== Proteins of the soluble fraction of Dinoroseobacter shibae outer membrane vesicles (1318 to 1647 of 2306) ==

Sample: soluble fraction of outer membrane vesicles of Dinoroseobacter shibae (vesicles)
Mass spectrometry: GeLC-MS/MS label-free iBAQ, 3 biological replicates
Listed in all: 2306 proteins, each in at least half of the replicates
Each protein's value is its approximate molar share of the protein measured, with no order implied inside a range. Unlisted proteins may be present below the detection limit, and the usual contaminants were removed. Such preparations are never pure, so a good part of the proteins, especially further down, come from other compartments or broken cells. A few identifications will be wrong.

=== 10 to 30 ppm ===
Gene or accession	Description
aroE	Shikimate dehydrogenase (NADP(+))
Dshi_0013	GCN5-related N-acetyltransferase[Dinoroseobacter shibae DFL-12 DSM 16493]
Dshi_0026	NAD-dependent epimerase/dehydratase[Dinoroseobacter shibae DFL-12 DSM 16493]
Dshi_0032	three-deoxy-D-manno-octulosonic-acid transferase[Dinoroseobacter shibae DFL-12 DSM 16493]
Dshi_0039	GTP cyclohydrolase II[Dinoroseobacter shibae DFL-12 DSM 16493]
Dshi_0042	alanine racemase domain protein[Dinoroseobacter shibae DFL-12 DSM 16493]
Dshi_0045	STAS/SEC14 domain-containing protein
Dshi_0050	protein of unknown function DUF955[Dinoroseobacter shibae DFL-12 DSM 16493]
Dshi_0055	DNA polymerase III, delta subunit[Dinoroseobacter shibae DFL-12 DSM 16493]
Dshi_0071	gamma-glutamyltransferase[Dinoroseobacter shibae DFL-12 DSM 16493]
Dshi_0082	Endonuclease/exonuclease/phosphatase domain-containing protein
Dshi_0086	SOUL heme-binding protein[Dinoroseobacter shibae DFL-12 DSM 16493]
Dshi_0087	iojap-like protein[Dinoroseobacter shibae DFL-12 DSM 16493]
Dshi_0103	alcohol dehydrogenase class[Dinoroseobacter shibae DFL-12 DSM 16493]
Dshi_0138	type I secretion membrane fusion protein[Dinoroseobacter shibae DFL-12 DSM 16493]
Dshi_0143	nitrogen regulatory protein P-II[Dinoroseobacter shibae DFL-12 DSM 16493]
Dshi_0152	protein of unknown function DUF752[Dinoroseobacter shibae DFL-12 DSM 16493]
Dshi_0158	cobaltochelatase[Dinoroseobacter shibae DFL-12 DSM 16493]
Dshi_0167	protein of unknown function DUF1636[Dinoroseobacter shibae DFL-12 DSM 16493]
Dshi_0173	decarboxylating precorrin-6Y[Dinoroseobacter shibae DFL-12 DSM 16493]
Dshi_0176	precorrin-4 C11-methyltransferase[Dinoroseobacter shibae DFL-12 DSM 16493]
Dshi_0178	aminotransferase class I and II[Dinoroseobacter shibae DFL-12 DSM 16493]
Dshi_0180	peptide deformylase[Dinoroseobacter shibae DFL-12 DSM 16493]
Dshi_0195	DUF2062 domain-containing protein
Dshi_0196	pyridoxine 5-phosphate synthase[Dinoroseobacter shibae DFL-12 DSM 16493]
Dshi_0206	Phospholipid/glycerol acyltransferase domain-containing protein
Dshi_0207	phosphotransferase system[Dinoroseobacter shibae DFL-12 DSM 16493]
Dshi_0214	3-hydroxybutyryl-CoA dehydrogenase[Dinoroseobacter shibae DFL-12 DSM 16493]
Dshi_0220	putative oxidoreductase NAD-/NADP-dependent[Dinoroseobacter shibae DFL-12 DSM 16493]
Dshi_0248	quinone oxidoreductase putative PIG3[Dinoroseobacter shibae DFL-12 DSM 16493]
Dshi_0253	putative Acyl-CoA synthetases[Dinoroseobacter shibae DFL-12 DSM 16493]
Dshi_0311	transcriptional regulator[Dinoroseobacter shibae DFL-12 DSM 16493]
Dshi_0334	integral membrane sensor signal transduction[Dinoroseobacter shibae DFL-12 DSM 16493]
Dshi_0335	putative mercuric reductase MerA[Dinoroseobacter shibae DFL-12 DSM 16493]
Dshi_0355	transcriptional regulator[Dinoroseobacter shibae DFL-12 DSM 16493]
Dshi_0364	protein of unknown function DUF195[Dinoroseobacter shibae DFL-12 DSM 16493]
Dshi_0367	amine oxidase[Dinoroseobacter shibae DFL-12 DSM 16493]
Dshi_0371	short-chain dehydrogenase/reductase SDR[Dinoroseobacter shibae DFL-12 DSM 16493]
Dshi_0384	NUDIX hydrolase
Dshi_0388	ribose import ATP-binding protein rbsA[Dinoroseobacter shibae DFL-12 DSM 16493]
Dshi_0447	transcriptional regulator[Dinoroseobacter shibae DFL-12 DSM 16493]
Dshi_0449	two component transcriptional regulator[Dinoroseobacter shibae DFL-12 DSM 16493]
Dshi_0466	domain of unknown function DUF1745[Dinoroseobacter shibae DFL-12 DSM 16493]
Dshi_0482	DUF2380 domain-containing protein
Dshi_0487	Tetratricopeptide repeat protein
Dshi_0500	Molybdopterin-guanine dinucleotide biosynthesis protein A
Dshi_0508	cytochrome c class I[Dinoroseobacter shibae DFL-12 DSM 16493]
Dshi_0546	ABC-type sugar / sn-glycerol-3-phosphate import[Dinoroseobacter shibae DFL-12 DSM 16493]
Dshi_0567	TonB family protein[Dinoroseobacter shibae DFL-12 DSM 16493]
Dshi_0569	MotA/TolQ/ExbB proton channel[Dinoroseobacter shibae DFL-12 DSM 16493]
Dshi_0601	glutamine-dependent NAD(+) synthetase[Dinoroseobacter shibae DFL-12 DSM 16493]
Dshi_0626	basic organic compound ABC-transporter[Dinoroseobacter shibae DFL-12 DSM 16493]
Dshi_0638	ABC-A-subfamily transporter[Dinoroseobacter shibae DFL-12 DSM 16493]
Dshi_0640	peptidase S49[Dinoroseobacter shibae DFL-12 DSM 16493]
Dshi_0643	short-chain dehydrogenase/reductase SDR[Dinoroseobacter shibae DFL-12 DSM 16493]
Dshi_0658	ABC peptide transporter[Dinoroseobacter shibae DFL-12 DSM 16493]
Dshi_0665	nitrogen fixation protein fixG[Dinoroseobacter shibae DFL-12 DSM 16493]
Dshi_0666	nitrogen fixation protein fixH[Dinoroseobacter shibae DFL-12 DSM 16493]
Dshi_0683	heat shock protein[Dinoroseobacter shibae DFL-12 DSM 16493]
Dshi_0703	Glycosyl transferase family 2
Dshi_0739	Ppx/GppA phosphatase[Dinoroseobacter shibae DFL-12 DSM 16493]
Dshi_0747	lipoprotein releasing system[Dinoroseobacter shibae DFL-12 DSM 16493]
Dshi_0750	PEP-CTERM protein-sorting domain-containing protein
Dshi_0796	ornithine carbamoyltransferase[Dinoroseobacter shibae DFL-12 DSM 16493]
Dshi_0802	tripartite ATP-independent periplasmic[Dinoroseobacter shibae DFL-12 DSM 16493]
Dshi_0822	NAD(+) kinase[Dinoroseobacter shibae DFL-12 DSM 16493]
Dshi_0823	two component, sigma54 specific, transcriptional[Dinoroseobacter shibae DFL-12 DSM 16493]
Dshi_0829	phosphopentomutase[Dinoroseobacter shibae DFL-12 DSM 16493]
Dshi_0833	AMP-dependent synthetase and ligase[Dinoroseobacter shibae DFL-12 DSM 16493]
Dshi_0835	3-hydroxyacyl-CoA dehydrogenase NAD-binding[Dinoroseobacter shibae DFL-12 DSM 16493]
Dshi_0836	acetyl-CoA acetyltransferase[Dinoroseobacter shibae DFL-12 DSM 16493]
Dshi_0864	(2Fe-2S)-binding domain protein[Dinoroseobacter shibae DFL-12 DSM 16493]
Dshi_0888	pyridoxal-5-phosphate-dependent protein beta[Dinoroseobacter shibae DFL-12 DSM 16493]
Dshi_0904	Uncharacterized protein
Dshi_0906	binding-protein-dependent transport systems[Dinoroseobacter shibae DFL-12 DSM 16493]
Dshi_0919	beta-lactamase domain protein[Dinoroseobacter shibae DFL-12 DSM 16493]
Dshi_0920	hydrolase[Dinoroseobacter shibae DFL-12 DSM 16493]
Dshi_0984	ribonuclease[Dinoroseobacter shibae DFL-12 DSM 16493]
Dshi_1000	AMP-dependent synthetase and ligase[Dinoroseobacter shibae DFL-12 DSM 16493]
Dshi_1024	histone family protein nucleoid-structuring[Dinoroseobacter shibae DFL-12 DSM 16493]
Dshi_1038	Asp/Glu racemase[Dinoroseobacter shibae DFL-12 DSM 16493]
Dshi_1106	Uncharacterized protein
Dshi_1151	Oxidoreductase
Dshi_1158	inosine/uridine-preferring nucleoside hydrolase[Dinoroseobacter shibae DFL-12 DSM 16493]
Dshi_1160	MazG family protein[Dinoroseobacter shibae DFL-12 DSM 16493]
Dshi_1177	protein of unknown function DUF455[Dinoroseobacter shibae DFL-12 DSM 16493]
Dshi_1186	4-hydroxythreonine-4-phosphate dehydrogenase[Dinoroseobacter shibae DFL-12 DSM 16493]
Dshi_1193	cytochrome P450[Dinoroseobacter shibae DFL-12 DSM 16493]
Dshi_1194	TRAP transporter[Dinoroseobacter shibae DFL-12 DSM 16493]
Dshi_1241	KDPG and KHG aldolase[Dinoroseobacter shibae DFL-12 DSM 16493]
Dshi_1242	2-dehydro-3-deoxygalactonokinase[Dinoroseobacter shibae DFL-12 DSM 16493]
Dshi_1243	short-chain dehydrogenase/reductase SDR[Dinoroseobacter shibae DFL-12 DSM 16493]
Dshi_1281	respiratory-chain NADH dehydrogenase domain 51[Dinoroseobacter shibae DFL-12 DSM 16493]
Dshi_1292	pyridoxamine 5-phosphate oxidase-related[Dinoroseobacter shibae DFL-12 DSM 16493]
Dshi_1296	DegT/DnrJ/EryC1/StrS aminotransferase[Dinoroseobacter shibae DFL-12 DSM 16493]
Dshi_1301	carbamoyl-phosphate synthase L chain[Dinoroseobacter shibae DFL-12 DSM 16493]
Dshi_1302	glutathione S-transferase domain protein[Dinoroseobacter shibae DFL-12 DSM 16493]
Dshi_1323	carboxymuconolactone decarboxylase[Dinoroseobacter shibae DFL-12 DSM 16493]
Dshi_1328	proton-translocating NADH-quinone[Dinoroseobacter shibae DFL-12 DSM 16493]
Dshi_1344	twin-arginine translocation protein[Dinoroseobacter shibae DFL-12 DSM 16493]
Dshi_1346	protein of unknown function DUF815[Dinoroseobacter shibae DFL-12 DSM 16493]
Dshi_1347	TIGR02281 family clan AA aspartic protease
Dshi_1357	ABC transporter related[Dinoroseobacter shibae DFL-12 DSM 16493]
Dshi_1365	transcriptional regulator[Dinoroseobacter shibae DFL-12 DSM 16493]
Dshi_1370	dihydropyrimidinase[Dinoroseobacter shibae DFL-12 DSM 16493]
Dshi_1371	ABC transporter related[Dinoroseobacter shibae DFL-12 DSM 16493]
Dshi_1425	aldehyde dehydrogenase[Dinoroseobacter shibae DFL-12 DSM 16493]
Dshi_1426	hydro-lyase[Dinoroseobacter shibae DFL-12 DSM 16493]
Dshi_1438	substrate-binding region of ABC-type glycine[Dinoroseobacter shibae DFL-12 DSM 16493]
Dshi_1445	UspA domain protein[Dinoroseobacter shibae DFL-12 DSM 16493]
Dshi_1451	ABC transporter related[Dinoroseobacter shibae DFL-12 DSM 16493]
Dshi_1463	GCN5-related N-acetyltransferase[Dinoroseobacter shibae DFL-12 DSM 16493]
Dshi_1497	1-deoxy-D-xylulose 5-phosphate reductoisomerase[Dinoroseobacter shibae DFL-12 DSM 16493]
Dshi_1514	putative thiamine monophosphate synthase[Dinoroseobacter shibae DFL-12 DSM 16493]
Dshi_1536	phosphate import ATP-binding protein[Dinoroseobacter shibae DFL-12 DSM 16493]
Dshi_1538	phosphate regulon transcriptional regulatory[Dinoroseobacter shibae DFL-12 DSM 16493]
Dshi_1547	putative carbohydrate kinase[Dinoroseobacter shibae DFL-12 DSM 16493]
Dshi_1554	putative isomerase[Dinoroseobacter shibae DFL-12 DSM 16493]
Dshi_1555	putative transcriptional regulator[Dinoroseobacter shibae DFL-12 DSM 16493]
Dshi_1556	putative ATP-dependent AMP-binding enzyme[Dinoroseobacter shibae DFL-12 DSM 16493]
Dshi_1566	GTP-binding protein[Dinoroseobacter shibae DFL-12 DSM 16493]
Dshi_1567	putative protein Hfq[Dinoroseobacter shibae DFL-12 DSM 16493]
Dshi_1574	nitrogen assimilation regulator receiver[Dinoroseobacter shibae DFL-12 DSM 16493]
Dshi_1580	putative polyketide cyclase / dehydrase[Dinoroseobacter shibae DFL-12 DSM 16493]
Dshi_1588	DUF218 domain-containing protein
Dshi_1613	UPF0053 inner membrane protein[Dinoroseobacter shibae DFL-12 DSM 16493]
Dshi_1618	UDP-3-O-[3-hydroxymyristoyl] glucosamine[Dinoroseobacter shibae DFL-12 DSM 16493]
Dshi_1623	cysteine desulfurase[Dinoroseobacter shibae DFL-12 DSM 16493]
Dshi_1633	HTH-type transcriptional regulator[Dinoroseobacter shibae DFL-12 DSM 16493]
Dshi_1641	DUF1330 domain-containing protein
Dshi_1644	histidine kinase[Dinoroseobacter shibae DFL-12 DSM 16493]
Dshi_1649	alpha-glucosidase[Dinoroseobacter shibae DFL-12 DSM 16493]
Dshi_1653	HTH-type transcriptional regulator[Dinoroseobacter shibae DFL-12 DSM 16493]
Dshi_1674	Virulence factor domain-containing protein
Dshi_1680	2Fe-2S ferredoxin-type domain-containing protein
Dshi_1681	putative Thioesterase/thiol ester[Dinoroseobacter shibae DFL-12 DSM 16493]
Dshi_1684	glucose-6-phosphate 1-dehydrogenase[Dinoroseobacter shibae DFL-12 DSM 16493]
Dshi_1714	ABC-transporter ATP-binding protein[Dinoroseobacter shibae DFL-12 DSM 16493]
Dshi_1723	2-deoxycytidine 5-triphosphate deaminase[Dinoroseobacter shibae DFL-12 DSM 16493]
Dshi_1724	putative segregation and condensation protein B[Dinoroseobacter shibae DFL-12 DSM 16493]
Dshi_1743	N-acetyltransferase domain-containing protein
Dshi_1750	acyl-CoA dehydrogenase[Dinoroseobacter shibae DFL-12 DSM 16493]
Dshi_1769	phosphogluconate dehydratase[Dinoroseobacter shibae DFL-12 DSM 16493]
Dshi_1773	putative metalloprotease[Dinoroseobacter shibae DFL-12 DSM 16493]
Dshi_1788	putative cold shock protein[Dinoroseobacter shibae DFL-12 DSM 16493]
Dshi_1812	DUF924 domain-containing protein
Dshi_1817	pirin-like protein[Dinoroseobacter shibae DFL-12 DSM 16493]
Dshi_1818	Uncharacterized protein
Dshi_1852	putative thioredoxin[Dinoroseobacter shibae DFL-12 DSM 16493]
Dshi_1855	cytochrome c biogenesis ATP-binding export[Dinoroseobacter shibae DFL-12 DSM 16493]
Dshi_1866	Integral membrane protein
Dshi_1884	putative DnaK suppressor protein[Dinoroseobacter shibae DFL-12 DSM 16493]
Dshi_1891	putative flavohemoglobin / bacterial hemoglobin[Dinoroseobacter shibae DFL-12 DSM 16493]
Dshi_1917	putative modification methylase[Dinoroseobacter shibae DFL-12 DSM 16493]
Dshi_1920	Metallo-beta-lactamase domain-containing protein
Dshi_1923	Uncharacterized protein
Dshi_1940	ABC transporter ATP binding protein[Dinoroseobacter shibae DFL-12 DSM 16493]
Dshi_1958	putative NAD-dependent epimerase/dehydratase[Dinoroseobacter shibae DFL-12 DSM 16493]
Dshi_1963	putative modular PKS system[Dinoroseobacter shibae DFL-12 DSM 16493]
Dshi_1997	xylose kinase[Dinoroseobacter shibae DFL-12 DSM 16493]
Dshi_2007	Nudix hydrolase domain-containing protein
Dshi_2026	UPF0271 (lamB) family protein[Dinoroseobacter shibae DFL-12 DSM 16493]
Dshi_2027	putative allophanate hydrolase subunit 2[Dinoroseobacter shibae DFL-12 DSM 16493]
Dshi_2029	HTH-type transcriptional repressor[Dinoroseobacter shibae DFL-12 DSM 16493]
Dshi_2036	zinc-containing alcohol dehydrogenase[Dinoroseobacter shibae DFL-12 DSM 16493]
Dshi_2049	ABC transporter ATP-binding protein[Dinoroseobacter shibae DFL-12 DSM 16493]
Dshi_2068	phosphorylase family 2[Dinoroseobacter shibae DFL-12 DSM 16493]
Dshi_2080	5,10-methylenetetrahydrofolate reductase[Dinoroseobacter shibae DFL-12 DSM 16493]
Dshi_2094	translation elongation factor P[Dinoroseobacter shibae DFL-12 DSM 16493]
Dshi_2097	hypothetica protein[Dinoroseobacter shibae DFL-12 DSM 16493]
Dshi_2142	putative ferric uptake regulation protein[Dinoroseobacter shibae DFL-12 DSM 16493]
Dshi_2174	putative phage major capsid protein[Dinoroseobacter shibae DFL-12 DSM 16493]
Dshi_2192	UvrABC system protein B[Dinoroseobacter shibae DFL-12 DSM 16493]
Dshi_2200	putative regulatory protein TetR[Dinoroseobacter shibae DFL-12 DSM 16493]
Dshi_2214	ABM domain-containing protein
Dshi_2219	putative cold-shock DNA-binding domain protein[Dinoroseobacter shibae DFL-12 DSM 16493]
Dshi_2225	putative glutamine amidotransferase class-I[Dinoroseobacter shibae DFL-12 DSM 16493]
Dshi_2227	putative FAD dependent oxidoreductase[Dinoroseobacter shibae DFL-12 DSM 16493]
Dshi_2230	putative polyhydroxyalkonate synthesis[Dinoroseobacter shibae DFL-12 DSM 16493]
Dshi_2235	putative methionine synthase vitamin-B12[Dinoroseobacter shibae DFL-12 DSM 16493]
Dshi_2249	N utilization substance protein B-like protein[Dinoroseobacter shibae DFL-12 DSM 16493]
Dshi_2256	riboflavin biosynthesis protein[Dinoroseobacter shibae DFL-12 DSM 16493]
Dshi_2262	DNA primase[Dinoroseobacter shibae DFL-12 DSM 16493]
Dshi_2275	single-stranded-DNA-specific exonuclease[Dinoroseobacter shibae DFL-12 DSM 16493]
Dshi_2330	VWFA domain-containing protein
Dshi_2333	Stringent starvation protein B
Dshi_2341	putative TRAP C4-dicarboxylate transport system[Dinoroseobacter shibae DFL-12 DSM 16493]
Dshi_2345	two component transcriptional regulator[Dinoroseobacter shibae DFL-12 DSM 16493]
Dshi_2352	DUF1800 domain-containing protein
Dshi_2353	Twin-arginine translocation pathway signal
Dshi_2356	AAA+ ATPase domain-containing protein
Dshi_2367	Uncharacterized protein
Dshi_2377	dTDP-glucose 4,6-dehydratase
Dshi_2382	Uncharacterized protein
Dshi_2385	Zinc finger DksA/TraR C4-type domain-containing protein
Dshi_2400	Cell wall hydrolase SleB domain-containing protein
Dshi_2427	Zinc-finger domain-containing protein
Dshi_2573	YHS domain protein
Dshi_2574	CoA-binding domain-containing protein
Dshi_2577	putative RNA methylase[Dinoroseobacter shibae DFL-12 DSM 16493]
Dshi_2579	DUF2147 domain-containing protein
Dshi_2587	mRNA 3-end processing factor
Dshi_2616	putative gcrA cell cycle regulator[Dinoroseobacter shibae DFL-12 DSM 16493]
Dshi_2644	putative export-related chaperone[Dinoroseobacter shibae DFL-12 DSM 16493]
Dshi_2645	pyrroline-5-carboxylate reductase[Dinoroseobacter shibae DFL-12 DSM 16493]
Dshi_2649	prolipoprotein diacylglyceryl transferase[Dinoroseobacter shibae DFL-12 DSM 16493]
Dshi_2651	Purine nucleoside phosphorylase
Dshi_2660	putative carbon monoxide dehydrogenase[Dinoroseobacter shibae DFL-12 DSM 16493]
Dshi_2669	Sel1 domain protein repeat-containing protein
Dshi_2700	(S)-2-haloacid dehalogenase[Dinoroseobacter shibae DFL-12 DSM 16493]
Dshi_2701	putative hydrolase / acyltransferase[Dinoroseobacter shibae DFL-12 DSM 16493]
Dshi_2702	putative threonine dehydratase[Dinoroseobacter shibae DFL-12 DSM 16493]
Dshi_2719	aerobic cobaltochelatase subunit cobT[Dinoroseobacter shibae DFL-12 DSM 16493]
Dshi_2731	ferredoxin-6[Dinoroseobacter shibae DFL-12 DSM 16493]
Dshi_2768	Metallophosphoesterase
Dshi_2769	5-formyltetrahydrofolate cyclo-ligase
Dshi_2782	PAS fold-4 domain-containing protein
Dshi_2801	cytochrome c[Dinoroseobacter shibae DFL-12 DSM 16493]
Dshi_2838	UspA domain-containing protein
Dshi_2849	short-chain dehydrogenase/reductase[Dinoroseobacter shibae DFL-12 DSM 16493]
Dshi_2850	putative ATPase[Dinoroseobacter shibae DFL-12 DSM 16493]
Dshi_2862	Glycosyltransferase 2-like domain-containing protein
Dshi_2868	cytochrome c[Dinoroseobacter shibae DFL-12 DSM 16493]
Dshi_2871	putative thiol ester dehydrase/isomerase[Dinoroseobacter shibae DFL-12 DSM 16493]
Dshi_2877	Glycosyl transferase family 2
Dshi_2881	Uncharacterized protein
Dshi_2888	putative alpha/beta hydrolase[Dinoroseobacter shibae DFL-12 DSM 16493]
Dshi_2913	ABC transporter ATP binding protein[Dinoroseobacter shibae DFL-12 DSM 16493]
Dshi_2961	ABC transporter ATP binding protein[Dinoroseobacter shibae DFL-12 DSM 16493]
Dshi_2970	glyoxylate reductase[Dinoroseobacter shibae DFL-12 DSM 16493]
Dshi_2972	PAS domain-containing protein
Dshi_2984	GST N-terminal domain-containing protein
Dshi_2988	UPF0145 protein Dshi_2988
Dshi_2996	Endonuclease/exonuclease/phosphatase
Dshi_3047	2-hydroxy-3-oxopropionate reductase[Dinoroseobacter shibae DFL-12 DSM 16493]
Dshi_3080	efflux transporter[Dinoroseobacter shibae DFL-12 DSM 16493]
Dshi_3084	Sua5/YciO/YrdC/YwlC family protein[Dinoroseobacter shibae DFL-12 DSM 16493]
Dshi_3093	Uncharacterized protein
Dshi_3097	glutamate-cysteine ligase[Dinoroseobacter shibae DFL-12 DSM 16493]
Dshi_3099	protein of unknown function DUF558[Dinoroseobacter shibae DFL-12 DSM 16493]
Dshi_3110	cyclic nucleotide-binding protein[Dinoroseobacter shibae DFL-12 DSM 16493]
Dshi_3113	putative MoxR-like ATPase[Dinoroseobacter shibae DFL-12 DSM 16493]
Dshi_3156	DUF2848 domain-containing protein
Dshi_3161	cytochrome c-type protein NapC[Dinoroseobacter shibae DFL-12 DSM 16493]
Dshi_3186	nitric oxide reductase D protein[Dinoroseobacter shibae DFL-12 DSM 16493]
Dshi_3199	putative nitrous-oxide reductase protein NosX[Dinoroseobacter shibae DFL-12 DSM 16493]
Dshi_3212	oxidoreductase molybdopterin binding[Dinoroseobacter shibae DFL-12 DSM 16493]
Dshi_3234	leucine aminopeptidase[Dinoroseobacter shibae DFL-12 DSM 16493]
Dshi_3241	lipopolysaccharide core biosynthesis[Dinoroseobacter shibae DFL-12 DSM 16493]
Dshi_3246	flagellum-specific ATP synthase[Dinoroseobacter shibae DFL-12 DSM 16493]
Dshi_3261	Magnesium transporter MgtE intracellular domain-containing protein
Dshi_3266	flagellar motor switch protein FliN[Dinoroseobacter shibae DFL-12 DSM 16493]
Dshi_3270	HTH crp-type domain-containing protein
Dshi_3274	Uncharacterized protein
Dshi_3300	transcriptional regulator[Dinoroseobacter shibae DFL-12 DSM 16493]
Dshi_3301	branched-chain amino acid aminotransferase[Dinoroseobacter shibae DFL-12 DSM 16493]
Dshi_3332	sensor histidine kinase/response regulator[Dinoroseobacter shibae DFL-12 DSM 16493]
Dshi_3341	ribosomal protein S6 modification protein[Dinoroseobacter shibae DFL-12 DSM 16493]
Dshi_3344	aminoglycoside phosphotransferase[Dinoroseobacter shibae DFL-12 DSM 16493]
Dshi_3347	nicotinamidase[Dinoroseobacter shibae DFL-12 DSM 16493]
Dshi_3349	tRNA 2-selenouridine synthase[Dinoroseobacter shibae DFL-12 DSM 16493]
Dshi_3367	2-polyprenylphenol 6-hydroxylase[Dinoroseobacter shibae DFL-12 DSM 16493]
Dshi_3387	Type II secretory pathway[Dinoroseobacter shibae DFL-12 DSM 16493]
Dshi_3407	thiol:disulfide interchange protein DsbD[Dinoroseobacter shibae DFL-12 DSM 16493]
Dshi_3411	cytochrome c-type biogenesis protein CycK[Dinoroseobacter shibae DFL-12 DSM 16493]
Dshi_3413	YCII-related domain protein[Dinoroseobacter shibae DFL-12 DSM 16493]
Dshi_3414	NAD(P)H-dependent glycerol-3-phosphate[Dinoroseobacter shibae DFL-12 DSM 16493]
Dshi_3425	DUF2853 domain-containing protein
Dshi_3438	double-strand break repair helicase AddA[Dinoroseobacter shibae DFL-12 DSM 16493]
Dshi_3444	membrane-bound lytic murein transglycosylase A[Dinoroseobacter shibae DFL-12 DSM 16493]
Dshi_3461	endoribonuclease L-PSP[Dinoroseobacter shibae DFL-12 DSM 16493]
Dshi_3475	protein of unknown function DUF849[Dinoroseobacter shibae DFL-12 DSM 16493]
Dshi_3485	response regulator[Dinoroseobacter shibae DFL-12 DSM 16493]
Dshi_3492	23S rRNA (uracil-5-)-methyltransferase RumA[Dinoroseobacter shibae DFL-12 DSM 16493]
Dshi_3498	Protoheme ferro-lyase ferrochelatase[Dinoroseobacter shibae DFL-12 DSM 16493]
Dshi_3512	hydroxyneurosporene dehydrogenase[Dinoroseobacter shibae DFL-12 DSM 16493]
Dshi_3515	hydroxyneurosporene methyltransferase[Dinoroseobacter shibae DFL-12 DSM 16493]
Dshi_3554	adenylate kinase[Dinoroseobacter shibae DFL-12 DSM 16493]
Dshi_3557	putative CBS domain and cyclic[Dinoroseobacter shibae DFL-12 DSM 16493]
Dshi_3564	mutator MutT protein[Dinoroseobacter shibae DFL-12 DSM 16493]
Dshi_3575	3-deoxy-D-manno-octulosonate[Dinoroseobacter shibae DFL-12 DSM 16493]
Dshi_3585	ATPase[Dinoroseobacter shibae DFL-12 DSM 16493]
Dshi_3587	Lipopolysaccharide export system protein LptC
Dshi_3599	putative lipoprotein[Dinoroseobacter shibae DFL-12 DSM 16493]
Dshi_3712	short chain dehydrogenase[Dinoroseobacter shibae DFL-12 DSM 16493]
Dshi_3715	transcriptional regulator[Dinoroseobacter shibae DFL-12 DSM 16493]
Dshi_3723	enoyl-CoA hydratase/isomerase[Dinoroseobacter shibae DFL-12 DSM 16493]
Dshi_3747	ATPase
Dshi_3802	hydrogen peroxide sensing transcriptional[Dinoroseobacter shibae DFL-12 DSM 16493]
Dshi_3807	NADH dehydrogenase (quinone)[Dinoroseobacter shibae DFL-12 DSM 16493]
Dshi_3828	transcriptional regulator PaaX[Dinoroseobacter shibae DFL-12 DSM 16493]
Dshi_3830	glycerol-3-phosphate dehydrogenase (NAD(P)(+))[Dinoroseobacter shibae DFL-12 DSM 16493]
Dshi_3831	sucrose-6F-phosphate phosphohydrolase[Dinoroseobacter shibae DFL-12 DSM 16493]
Dshi_3835	RNA polymerase sigma factor[Dinoroseobacter shibae DFL-12 DSM 16493]
Dshi_3837	response regulator receiver domain protein[Dinoroseobacter shibae DFL-12 DSM 16493]
Dshi_3862	Heparinase II/III-like C-terminal domain-containing protein
Dshi_3865	Sulfotransferase domain-containing protein
Dshi_3917	Host attachment protein
Dshi_3968	cation efflux protein[Dinoroseobacter shibae DFL-12 DSM 16493]
Dshi_3995	protein of unknown function DUF159[Dinoroseobacter shibae DFL-12 DSM 16493]
Dshi_4052	cytochrome c biogenesis protein CcmG[Dinoroseobacter shibae DFL-12 DSM 16493]
Dshi_4121	glycosyl transferase family 2[Dinoroseobacter shibae DFL-12 DSM 16493]
Dshi_4125	Uncharacterized protein
Dshi_4134	glycosyltransferase 28 domain[Dinoroseobacter shibae DFL-12 DSM 16493]
Dshi_4136	polysaccharide pyruvyl transferase[Dinoroseobacter shibae DFL-12 DSM 16493]
Dshi_4176	oxidoreductase FAD/NAD(P)-binding domain[Dinoroseobacter shibae DFL-12 DSM 16493]
Dshi_4208	Phospholipase A2
Dshi_4210	plasmid stabilization protein, PilT domain[Dinoroseobacter shibae DFL-12 DSM 16493]
Dshi_4213	partitioning protein ParA[Dinoroseobacter shibae DFL-12 DSM 16493]
Dshi_4214	replication initiation protein RepB[Dinoroseobacter shibae DFL-12 DSM 16493]
Dshi_4215	DUF3047 domain-containing protein
fabZ	3-hydroxyacyl-[acyl-carrier-protein] dehydratase FabZ
fmt	Methionyl-tRNA formyltransferase
hslV	ATP-dependent protease subunit HslV
ihfB	Integration host factor subunit beta
infA	Translation initiation factor IF-1
mnmA	tRNA-specific 2-thiouridylase MnmA
mnmE	tRNA modification GTPase MnmE
mnmG	tRNA uridine 5-carboxymethylaminomethyl modification enzyme MnmG
murB	UDP-N-acetylenolpyruvoylglucosamine reductase
plsY	Glycerol-3-phosphate acyltransferase
psd	Phosphatidylserine decarboxylase proenzyme
recR	Recombination protein RecR
rimM	Ribosome maturation factor RimM
rimO	Ribosomal protein uS12 methylthiotransferase RimO
rpmC	Large ribosomal subunit protein uL29
rpmD	Large ribosomal subunit protein uL30
rpsF	Small ribosomal subunit protein bS6
rsmA	Ribosomal RNA small subunit methyltransferase A
trmFO	Methylenetetrahydrofolate--tRNA-(uracil-5-)-methyltransferase TrmFO